# Homo sapiens Transcription factor IIIA (GTF3A)

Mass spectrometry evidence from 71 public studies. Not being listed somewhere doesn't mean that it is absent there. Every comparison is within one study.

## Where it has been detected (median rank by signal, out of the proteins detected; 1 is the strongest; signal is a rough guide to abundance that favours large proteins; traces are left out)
  soleus muscle | rank 1000 of 5800 (1 study)
  MM6 cells | rank 1300 of 5900 (1 study)
  Mono-Mac-6 cells | rank 1700 of 6000 (1 study)
  RC-K8 cells | rank 2300 of 7800 (1 study)
  AMO-1 cells | rank 1600 of 2600 (1 study)
  OCI-Ly1 cells | rank 3000 of 7900 (1 study)
  PLB-985 cells | rank 2600 of 5900 (1 study)
  SW620 cells | rank 3200 of 7900 (1 study)
  SW480 cells | rank 3500 of 8200 (2 studies, 3100 to 3900)
  PL-21 cells | rank 3100 of 5700 (1 study)
  NB4 cells | rank 3100 of 6000 (1 study)
  MCF7 and T47D cells | rank 3600 of 7400 (1 study)
  CD34+ hematopoietic stem/progenitor cells | rank 3600 of 7000 (1 study)
  ML-2 cells | rank 3300 of 5800 (1 study)
  MOLT-4 cells | rank 3300 of 5600 (2 studies, 3200 to 3400)
  hTERT RPE-1 cells | rank 3700 of 7100 (1 study)
  U937 cells | rank 3700 of 6800 (2 studies, 3500 to 3900)
  lymphoma cell lines | rank 4300 of 9100 (1 study)
  HL-60 cells | rank 3500 of 5700 (3 studies, 3000 to 3900)
  induced pluripotent stem cells | rank 4200 of 8000 (1 study)
  U1 cells (Homo sapiens with Human immunodeficiency virus 1) | rank 3800 of 6400 (1 study)
  mesenchymal stem cells | rank 4200 of 7500 (1 study)
  peripheral blood leukemia cells | rank 3700 of 5600 (1 study)
  SD-1 cells | rank 3800 of 5700 (1 study)
  neurons | rank 3800 of 5800 (1 study)
  MM1 cells | rank 3900 of 5900 (1 study)
  Jurkat cells | rank 4500 of 7500 (5 studies, 3500 to 4900)
  KG-1 cells | rank 4000 of 6000 (1 study)
  double-positive cells | rank 4000 of 5800 (1 study)
  A-498 cells | rank 4600 of 7400 (1 study)
  HEK293T cells | rank 4500 of 7000 (2 studies, 4200 to 4700)
  AML cells | rank 4400 of 6600 (1 study)
  TEX cells | rank 4500 of 6800 (1 study)
  HAP1 cells | rank 4500 of 6700 (2 studies, 4100 to 5000)
  SNU-C5 cells | rank 4900 of 8000 (1 study)
  SH-SY5Y cells | rank 5000 of 8200 (2 studies, 4500 to 5600)
  SNU-C5 cells (Homo sapiens with Escherichia coli) | rank 5400 of 9100 (1 study)
  LNCaP AI cells | rank 4600 of 6700 (1 study)
  HT-29 cells | rank 4700 of 6800 (1 study)
  A549 cells | rank 5500 of 8700 (2 studies, 5300 to 5600)
  LS180 cells | rank 6200 of 11000 (1 study)
  A375 cells | rank 5700 of 9000 (1 study)
  HCT116 cells | rank 6000 of 9000 (3 studies, 4000 to 6300)
  MCF7 cells | rank 6000 of 8700 (2 studies, 5900 to 6100)
  MDA-MB-468 cells | rank 6800 of 11000 (1 study)

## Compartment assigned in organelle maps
  cytosol, including cytoskeleton (UniProt gives nucleus) | HCC827 cells, NCI-H322 cells, U251 cells
  nucleus | NCI-H2009 cells
  cytosol (UniProt gives nucleus) | HEK293 cells

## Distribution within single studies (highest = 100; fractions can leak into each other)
  haematopoietic and lymphoid cancer cell lines 100, soft tissue cancer cell lines 54, large intestine cancer cell lines 40, pleura cancer cell lines 40, down to thyroid cancer cells 22
  LCC2 cells 100, MCF7 cells 73, BT-549 cells 70, HCC1187 cells 60, down to HCC70 cells 44
  CAL-51 cells 100, MCF7 cells 94, BT-20 cells 79, T47D cells 69, down to MDA-MB-157 cells 44
  MDA-MB-453 cells 100, HCC2157 cells 93, BT-549 cells 67, MDA-MB-231 cells 60, down to MDA-MB-468 cells 46
  MM6 cells 100, Mono-Mac-6 cells 64, PLB-985 cells 29, HL-60 cells 22, down to THP-1 cells 2
  SEM cells 100, DND-41 cells 86, P12-ICHIKAWA cells 80, MN-60 cells 74, down to P30-OHKUBO cells 27

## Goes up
  primary B cells isolated from human peripheral blood and cultured | EBV infection (2 days) vs uninfected | 1.6x (n=3)
  primary B cells isolated from human peripheral blood and cultured | EBV infection (4 days) vs uninfected | 1.3x (n=3)
  in vitro differentiated human SGBS adipocytes | 10 µM TCBPA vs DMSO (8 days) | 2.6x (n=4)

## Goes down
  human A673 Ewing sarcoma cells with doxycycline-inducible EWSR1-FLI1 shRNA | doxycycline-induced EWSR1-FLI1 knockdown vs untreated | 1.9x (n=3)
  FACS-sorted erythroid cells from in vitro differentiation of human CD34+ hematopoietic stem and progenitor cells | polychromatophilic stage vs late basophilic stage | 3x (n=4)
  human HEK293T cells | chronic heat stress 39 °C for 1 day vs 37 °C, Hsp90β knockout | 2x (n=3)
  human HEK293T cells | MG132 vs DMSO in cysteine-free medium | 1.8x (n=4)
  human HL-60 acute myeloid leukemia cells | venetoclax-azacitidine resistant subline vs parental | 1.7x (n=4)
  induced hepatocytes differentiated from human iPSCs in culture vs human induced pluripotent stem cells | induced hepatocytes vs iPSCs, both control | 2.1x (n=5)
  human MDA-MB-231 breast cancer cells | palbociclib (7 days) vs DMSO, in serum-containing medium | 2.2x (n=2)
  human MDA-MB-231 breast cancer cells | palbociclib (7 days) vs DMSO, serum-free medium for the last 24 h | 1.9x (n=3)
  human MM.1S multiple myeloma cells | YKL-06-102 (24 h) vs DMSO | 1.3x (n=2)
  human MM.1S multiple myeloma cells | E14 (1 µM, 18 h) vs DMSO | 1.9x (n=4)
  human PaTu-8902 pancreatic cancer cells | 5 uM brequinar (24 h) vs DMSO | 1.5x (n=3)
  human PaTu-8902 pancreatic cancer cells | 500 nM brequinar (7 days) vs DMSO | 1.3x (n=3)
  human PaTu-8902 pancreatic cancer cells | 5 uM brequinar (7 days) vs DMSO | 1.4x (n=3)
  human RPE1 cells arrested in G1 with palbociclib | palbociclib 6 days vs 2 days | 1.5x (n=3)
  human RPE1 cells arrested in G1 with palbociclib | palbociclib alone (enlarged) vs palbociclib plus Torin1 for 6 days | 1.4x (n=3)
  human SEM B-cell acute lymphoblastic leukemia cells carrying an auxin-inducible degron on CTCF | CTCF degradation by IAA (48 h) vs untreated | 1.5x (n=3)
  human SW1222 colorectal cancer cells | hypoxia vs normoxia, both at pH 7.4 | 2.2x (n=3)
  human U1 promonocytic cells latently infected with HIV-1 | prostratin vs untreated | 1.4x (n=3)
  human U937 promonocytic cells | prostratin vs untreated | 1.5x (n=3)

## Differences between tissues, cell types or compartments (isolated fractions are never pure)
  Homo sapiens CD4+ T cells | nucleus vs cytosol, resting cells | 2.4x lower (n=3)
  Homo sapiens CD4+ T cells | membrane/organelle fraction vs cytosol, resting cells | 2.1x lower (n=3)

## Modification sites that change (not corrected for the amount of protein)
  S175 phosphorylation (Q92664): human MIA PaCa-2 pancreatic cancer cells | MRTX1257 (24 h) vs DMSO | 1.8x lower (n=4)
  S175 phosphorylation (Q92664): human OVCAR5 ovarian cancer cells | cisplatin for 24 h vs untreated, V5 control cells | quantified only in V5 untreated (n=4)
  S175 phosphorylation (Q92664): human pancreatic ductal adenocarcinoma cells | copanlisib (24 h) vs vehicle control (24 h) | 2.2x lower (n=3)
  S175 phosphorylation (Q92664): human pancreatic ductal adenocarcinoma cells | copanlisib plus subasumstat (24 h) vs vehicle control (24 h) | 1.8x lower (n=3)
  S175 phosphorylation (Q92664): human retinal pigment epithelial cells | okadaic acid vs untreated | 1.4x lower (n=3)
  S175 phosphorylation (Q92664): human RPE-1 retinal pigment epithelial cells | DYRK1A(WT)-SFB overexpression vs parental | 3x lower (n=4)
  S175 phosphorylation (Q92664): human RPE-1 retinal pigment epithelial cells | kinase-dead DYRK1A(K188R)-SFB vs wild-type DYRK1A-SFB overexpression | 2.9x higher (n=4)
  S175 phosphorylation (Q92664): human pluripotent stem cells differentiating into cerebral organoids | 8 days vs 0 min of differentiation | 1.4x lower (n=4)